# RRN5 RNA polymerase I-specific transcription initiation factor RRN5 in Saccharomyces cerevisiae

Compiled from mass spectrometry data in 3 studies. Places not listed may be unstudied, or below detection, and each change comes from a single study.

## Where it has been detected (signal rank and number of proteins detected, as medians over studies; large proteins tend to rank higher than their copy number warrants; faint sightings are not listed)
- cultured cells: #2700 of 4100 (1 study)

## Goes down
- chromatin fraction of alpha-factor G1-arrested Saccharomyces cerevisiae cells | Zeocin vs untreated, in wild-type cells | 2.3× (n=3)

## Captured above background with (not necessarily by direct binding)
- pull-downs with DNA baits from soluble protein extracts of wild-type Saccharomyces cerevisiae cells | telomeric DNA bait vs control DNA bait pull-down | 2.5× (n=4)